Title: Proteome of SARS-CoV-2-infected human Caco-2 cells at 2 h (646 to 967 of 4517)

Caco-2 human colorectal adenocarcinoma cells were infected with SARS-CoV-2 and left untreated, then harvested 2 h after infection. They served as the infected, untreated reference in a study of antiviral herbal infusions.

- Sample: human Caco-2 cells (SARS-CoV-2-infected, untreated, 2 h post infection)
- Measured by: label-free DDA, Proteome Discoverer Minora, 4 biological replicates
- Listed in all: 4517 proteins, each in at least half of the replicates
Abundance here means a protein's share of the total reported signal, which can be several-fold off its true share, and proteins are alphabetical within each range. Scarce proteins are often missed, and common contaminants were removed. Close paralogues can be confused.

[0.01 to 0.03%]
gene	protein_name
ABCF1	ATP-binding cassette sub-family F member 1
ACACA	Acetyl-CoA carboxylase 1
ACADM	Medium-chain specific acyl-CoA dehydrogenase, mitochondrial
ACIN1	Apoptotic chromatin condensation inducer in the nucleus
ACSF2	Medium-chain acyl-CoA ligase ACSF2, mitochondrial
ACSL5	Long-chain-fatty-acid--CoA ligase 5
ACTR2	Actin-related protein 2
ADAR	Double-stranded RNA-specific adenosine deaminase
ADH5	Alcohol dehydrogenase class-3
ADSS2	Adenylosuccinate synthetase isozyme 2
AGPS	Alkyldihydroxyacetonephosphate synthase, peroxisomal
AIMP2	Aminoacyl tRNA synthase complex-interacting multifunctional protein 2
ALDH3A2	Aldehyde dehydrogenase family 3 member A2
ALDH9A1	4-trimethylaminobutyraldehyde dehydrogenase
ANXA7	Annexin A7
AP1B1	AP-1 complex subunit beta-1
AP3B1	AP-3 complex subunit beta-1
APEH	Acylamino-acid-releasing enzyme
API5	Apoptosis inhibitor 5
APMAP	Adipocyte plasma membrane-associated protein
ARPC1B	Actin-related protein 2/3 complex subunit 1B
ARPC4	Actin-related protein 2/3 complex subunit 4
ASNS	Asparagine synthetase [glutamine-hydrolyzing]
ASS1	Argininosuccinate synthase
ATP1B1	Sodium/potassium-transporting ATPase subunit beta-1
ATP1B3	Sodium/potassium-transporting ATPase subunit beta-3
ATP5PB	ATP synthase peripheral stalk subunit b, mitochondrial
ATP6V1B2	V-type proton ATPase subunit B, brain isoform
ATXN2L	Ataxin-2-like protein
BCAP31	B-cell receptor-associated protein 31
BCLAF1	Bcl-2-associated transcription factor 1
BLVRB	Flavin reductase (NADPH)
BZW1	eIF5-mimic protein 2
BZW2	eIF5-mimic protein 1
CAPN1	Calpain-1 catalytic subunit
CAPN2	Calpain-2 catalytic subunit
CAPNS1	Calpain small subunit 1
CAPRIN1	Caprin-1
CAPZA2	F-actin-capping protein subunit alpha-2
CAPZB	F-actin-capping protein subunit beta
CAST	Calpastatin
CBX1	Chromobox protein homolog 1
CBX3	Chromobox protein homolog 3
CD2AP	CD2-associated protein
CDC5L	Cell division cycle 5-like protein
CDV3	Protein CDV3 homolog
CEBPZ	CCAAT/enhancer-binding protein zeta
CES1	Liver carboxylesterase 1
CHCHD3	MICOS complex subunit MIC19
CHD4	Chromodomain-helicase-DNA-binding protein 4
CHMP4B	Charged multivesicular body protein 4b
CKAP5	Cytoskeleton-associated protein 5
CLINT1	Clathrin interactor 1
CLTA	Clathrin light chain A
CMAS	N-acylneuraminate cytidylyltransferase
CNDP2	Cytosolic non-specific dipeptidase
CNN2	Calponin-2
CNP	2',3'-cyclic-nucleotide 3'-phosphodiesterase
CNPY2	Protein canopy homolog 2
COPE	Coatomer subunit epsilon
COTL1	Coactosin-like protein
CPD	Carboxypeptidase D
CPOX	Oxygen-dependent coproporphyrinogen-III oxidase, mitochondrial
CRYZ	Quinone oxidoreductase
CSNK2B	Casein kinase II subunit beta
CTNNB1	Catenin beta-1
CTSA	Lysosomal protective protein
DARS2	Aspartate--tRNA ligase, mitochondrial
DBN1	Drebrin
DBNL	Drebrin-like protein
DCTN1	Dynactin subunit 1
DCTN2	Dynactin subunit 2
DDT	D-dopachrome decarboxylase
DDX23	Probable ATP-dependent RNA helicase DDX23
DDX39B	Spliceosome RNA helicase DDX39B
DDX42	ATP-dependent RNA helicase DDX42
DEK	Protein DEK
DKC1	H/ACA ribonucleoprotein complex subunit DKC1
DNAJA1	DnaJ homolog subfamily A member 1
DNAJB1	DnaJ homolog subfamily B member 1
DNAJC7	DnaJ homolog subfamily C member 7
DNAJC9	DnaJ homolog subfamily C member 9
DNM2	Dynamin-2
DNPEP	Aspartyl aminopeptidase
DRG1	Developmentally-regulated GTP-binding protein 1
DSTN	Destrin
EBNA1BP2	Probable rRNA-processing protein EBP2
ECPAS	Proteasome adapter and scaffold protein ECM29
EDF1	Endothelial differentiation-related factor 1
EHD1	EH domain-containing protein 1
EIF1AX	Eukaryotic translation initiation factor 1A, X-chromosomal
EIF2A	Eukaryotic translation initiation factor 2A
EIF3D	Eukaryotic translation initiation factor 3 subunit D
EIF3F	Eukaryotic translation initiation factor 3 subunit F
EIF3G	Eukaryotic translation initiation factor 3 subunit G
EIF3H	Eukaryotic translation initiation factor 3 subunit H
EIF3I	Eukaryotic translation initiation factor 3 subunit I
EIF4G2	Eukaryotic translation initiation factor 4 gamma 2
EIF4H	Eukaryotic translation initiation factor 4H
EMD	Emerin
EPB41L2	Band 4.1-like protein 2
EPCAM	Epithelial cell adhesion molecule
ERH	Enhancer of rudimentary homolog
F11R	Junctional adhesion molecule A
FAF2	FAS-associated factor 2
FARSA	Phenylalanine--tRNA ligase alpha subunit
FAU	Ubiquitin-like FUBI-ribosomal protein eS30 fusion protein
G3BP2	Ras GTPase-activating protein-binding protein 2
G6PD	Glucose-6-phosphate 1-dehydrogenase
GAPVD1	GTPase-activating protein and VPS9 domain-containing protein 1
gatd3b	Glutamine amidotransferase-like class 1 domain-containing protein 3B, mitochondrial
GEMIN5	Gem-associated protein 5
GFM1	Elongation factor G, mitochondrial
GLDC	Glycine dehydrogenase (decarboxylating), mitochondrial
GLG1	Golgi apparatus protein 1
GNL3	Guanine nucleotide-binding protein-like 3
GNPDA1	Glucosamine-6-phosphate deaminase 1
GPD2	Glycerol-3-phosphate dehydrogenase, mitochondrial
GRPEL1	GrpE protein homolog 1, mitochondrial
H1-10	Histone H1.10
H2AC21	Histone H2A type 2-B
HACD3	Very-long-chain (3R)-3-hydroxyacyl-CoA dehydratase 3
HCFC1	Host cell factor 1
HEATR1	HEAT repeat-containing protein 1
HEXB	Beta-hexosaminidase subunit beta
HIBCH	3-hydroxyisobutyryl-CoA hydrolase, mitochondrial
HINT1	Adenosine 5'-monophosphoramidase HINT1
HMGA1	High mobility group protein HMG-I/HMG-Y
HNRNPDL	Heterogeneous nuclear ribonucleoprotein D-like
HNRNPUL1	Heterogeneous nuclear ribonucleoprotein U-like protein 1
HNRNPUL2	Heterogeneous nuclear ribonucleoprotein U-like protein 2
HP1BP3	Heterochromatin protein 1-binding protein 3
HSD17B12	Very-long-chain 3-oxoacyl-CoA reductase
HUWE1	E3 ubiquitin-protein ligase HUWE1
IARS2	Isoleucine--tRNA ligase, mitochondrial
IDE	Insulin-degrading enzyme
IDH3A	Isocitrate dehydrogenase [NAD] subunit alpha, mitochondrial
IGF2BP2	Insulin-like growth factor 2 mRNA-binding protein 2
INPPL1	Phosphatidylinositol 3,4,5-trisphosphate 5-phosphatase 2
IPO4	Importin-4
ITGB1	Integrin beta-1
IVD	Isovaleryl-CoA dehydrogenase, mitochondrial
LAD1	Ladinin-1
LAMC1	Laminin subunit gamma-1
LASP1	LIM and SH3 domain protein 1
LETM1	Mitochondrial proton/calcium exchanger protein
LRRC47	Leucine-rich repeat-containing protein 47
LSS	Lanosterol synthase
LUC7L2	Putative RNA-binding protein Luc7-like 2
MAPK1	Mitogen-activated protein kinase 1
MCCC2	Methylcrotonoyl-CoA carboxylase beta chain, mitochondrial
MESD	LRP chaperone MESD
MPST	3-mercaptopyruvate sulfurtransferase
MRE11	Double-strand break repair protein MRE11
MT-CO2	Cytochrome c oxidase subunit 2
MTCH2	Mitochondrial carrier homolog 2
MTREX	Exosome RNA helicase MTR4
MYBBP1A	Myb-binding protein 1A
MYL12B	Myosin regulatory light chain 12B
MYO1B	Unconventional myosin-Ib
MYO1C	Unconventional myosin-Ic
NANS	N-acetylneuraminate-9-phosphate synthase
NAP1L4	Nucleosome assembly protein 1-like 4
NAT10	RNA cytidine acetyltransferase
NAXE	NAD(P)H-hydrate epimerase
NCBP1	Nuclear cap-binding protein subunit 1
NDUFS1	NADH-ubiquinone oxidoreductase 75 kDa subunit, mitochondrial
NIFK	MKI67 FHA domain-interacting nucleolar phosphoprotein
NIT2	Omega-amidase NIT2
NNT	NAD(P) transhydrogenase, mitochondrial
NUDT21	Cleavage and polyadenylation specificity factor subunit 5
NUP155	Nuclear pore complex protein Nup155
NUP93	Nuclear pore complex protein Nup93
NUP98	Nuclear pore complex protein Nup98-Nup96
OPA1	Dynamin-like GTPase OPA1, mitochondrial
OTUB1	Ubiquitin thioesterase OTUB1
PACSIN2	Protein kinase C and casein kinase substrate in neurons protein 2
PCBP2	Poly(rC)-binding protein 2
PCMT1	Protein-L-isoaspartate(D-aspartate) O-methyltransferase
PDCD11	Protein RRP5 homolog
PDCD5	Programmed cell death protein 5
PDXDC1	Pyridoxal-dependent decarboxylase domain-containing protein 1
PDXK	Pyridoxal kinase
PES1	Pescadillo homolog
PFAS	Phosphoribosylformylglycinamidine synthase
PFKL	ATP-dependent 6-phosphofructokinase, liver type
PFKM	ATP-dependent 6-phosphofructokinase, muscle type
PGP	Glycerol-3-phosphate phosphatase
PICALM	Phosphatidylinositol-binding clathrin assembly protein
PKP3	Plakophilin-3
PMPCB	Mitochondrial-processing peptidase subunit beta
PNN	Pinin
POLDIP2	Polymerase delta-interacting protein 2
POLR2B	DNA-directed RNA polymerase II subunit RPB2
PPME1	Protein phosphatase methylesterase 1
PPP2R1B	Serine/threonine-protein phosphatase 2A 65 kDa regulatory subunit A beta isoform
PPP6R3	Serine/threonine-protein phosphatase 6 regulatory subunit 3
PREP	Prolyl endopeptidase
PRMT5	Protein arginine N-methyltransferase 5
PRPF40A	Pre-mRNA-processing factor 40 homolog A
PRRC2C	Protein PRRC2C
PSAT1	Phosphoserine aminotransferase
PSMA2	Proteasome subunit alpha type-2
PSMB3	Proteasome subunit beta type-3
PSMB4	Proteasome subunit beta type-4
PSMB6	Proteasome subunit beta type-6
PSMB7	Proteasome subunit beta type-7
PSMD4	26S proteasome non-ATPase regulatory subunit 4
PSMD5	26S proteasome non-ATPase regulatory subunit 5
PSMD7	26S proteasome non-ATPase regulatory subunit 7
PSMD8	26S proteasome non-ATPase regulatory subunit 8
PSPC1	Paraspeckle component 1
PSPH	Phosphoserine phosphatase
PTGR1	Prostaglandin reductase 1
PTPN1	Tyrosine-protein phosphatase non-receptor type 1
PYCR1	Pyrroline-5-carboxylate reductase 1, mitochondrial
QNG1	Queuosine 5'-phosphate N-glycosylase/hydrolase
QPRT	Nicotinate-nucleotide pyrophosphorylase [carboxylating]
RAB10	Ras-related protein Rab-10
RAB14	Ras-related protein Rab-14
RAB3GAP2	Rab3 GTPase-activating protein non-catalytic subunit
RAE1	mRNA export factor RAE1
RBM25	RNA-binding protein 25
RBM39	RNA-binding protein 39
RCC1	Regulator of chromosome condensation
RCC2	Protein RCC2
RCN1	Reticulocalbin-1
RFC4	Replication factor C subunit 4
RHEB	GTP-binding protein Rheb
RNPEP	Aminopeptidase B
RPL26	Large ribosomal subunit protein uL24
RPL36	Large ribosomal subunit protein eL36
RPL36AL	Ribosomal protein eL42-like
RPL37A	Large ribosomal subunit protein eL43
RPL9	Large ribosomal subunit protein uL6
RPS15	Small ribosomal subunit protein uS19
RPS24	Small ribosomal subunit protein eS24
RPS27	Small ribosomal subunit protein eS27
RRM1	Ribonucleoside-diphosphate reductase large subunit
RRP12	RRP12-like protein
RTRAF	RNA transcription, translation and transport factor protein
SAE1	SUMO-activating enzyme subunit 1
SARNP	SAP domain-containing ribonucleoprotein
SARS1	Serine--tRNA ligase, cytoplasmic
SART3	Spliceosome associated factor 3, U4/U6 recycling protein
SBDS	Ribosome maturation protein SBDS
SCRN1	Secernin-1
SEC16A	Protein transport protein Sec16A
SEC23A	Protein transport protein Sec23A
SEC31A	Protein transport protein Sec31A
SEPTIN7	Septin-7
SERPINB1	Leukocyte elastase inhibitor
SF1	Splicing factor 1
SF3A3	Splicing factor 3A subunit 3
SHMT1	Serine hydroxymethyltransferase, cytosolic
SKP1	S-phase kinase-associated protein 1
SLC1A5	Neutral amino acid transporter B(0)
SLC25A1	Tricarboxylate transport protein, mitochondrial
SMARCA5	SWI/SNF-related matrix-associated actin-dependent regulator of chromatin subfamily A member 5
SNRNP70	U1 small nuclear ribonucleoprotein 70 kDa
SNRPD1	Small nuclear ribonucleoprotein Sm D1
SNU13	NHP2-like protein 1
SNX2	Sorting nexin-2
SOD2	Superoxide dismutase [Mn], mitochondrial
SPAG9	C-Jun-amino-terminal kinase-interacting protein 4
SPATS2L	SPATS2-like protein
SPR	Sepiapterin reductase
SRP54	Signal recognition particle subunit SRP54
SRP68	Signal recognition particle subunit SRP68
SRP72	Signal recognition particle subunit SRP72
SRPRB	Signal recognition particle receptor subunit beta
SRRM2	Serine/arginine repetitive matrix protein 2
SRSF3	Serine/arginine-rich splicing factor 3
SRSF6	Serine/arginine-rich splicing factor 6
SRSF9	Serine/arginine-rich splicing factor 9
STARD10	START domain-containing protein 10
STK38	Serine/threonine-protein kinase 38
STMN1	Stathmin
SUGT1	Protein SGT1 homolog
TBL2	Transducin beta-like protein 2
TECR	Very-long-chain enoyl-CoA reductase
TFG	Protein TFG
TGM2	Protein-glutamine gamma-glutamyltransferase 2
THRAP3	Thyroid hormone receptor-associated protein 3
TIMM44	Mitochondrial import inner membrane translocase subunit TIM44
TJP2	Tight junction protein 2
TMEM97	Sigma intracellular receptor 2
TMOD3	Tropomodulin-3
TMX1	Thioredoxin-related transmembrane protein 1
TNPO1	Transportin-1
TOMM40	Mitochondrial import receptor subunit TOM40 homolog
TPM4	Tropomyosin alpha-4 chain
TPP2	Tripeptidyl-peptidase 2
TPT1	Translationally-controlled tumor protein
TPX2	Targeting protein for Xklp2
TRIM25	E3 ubiquitin/ISG15 ligase TRIM25
TRMT10C	tRNA methyltransferase 10 homolog C
TSFM	Elongation factor Ts, mitochondrial
TSN	Translin
TST	Thiosulfate sulfurtransferase
TTLL12	Tubulin--tyrosine ligase-like protein 12
TUBA1A	Tubulin alpha-1A chain
TXNDC5	Thioredoxin domain-containing protein 5
U2AF2	Splicing factor U2AF 65 kDa subunit
UBE2K	Ubiquitin-conjugating enzyme E2 K
UCHL1	Ubiquitin carboxyl-terminal hydrolase isozyme L1
UQCRB	Cytochrome b-c1 complex subunit 7
UQCRFS1	Cytochrome b-c1 complex subunit Rieske, mitochondrial
USO1	General vesicular transport factor p115
USP7	Ubiquitin carboxyl-terminal hydrolase 7
VAPB	Vesicle-associated membrane protein-associated protein B/C
VAT1	Synaptic vesicle membrane protein VAT-1 homolog
VDAC3	Non-selective voltage-gated ion channel VDAC3
VPS29	Vacuolar protein sorting-associated protein 29
XPNPEP1	Xaa-Pro aminopeptidase 1
XPO5	Exportin-5
XRN2	5'-3' exoribonuclease 2
YARS2	Tyrosine--tRNA ligase, mitochondrial
YWHAG	14-3-3 protein gamma
YWHAH	14-3-3 protein eta
ZC3H15	Zinc finger CCCH domain-containing protein 15
ZNF638	Zinc finger protein 638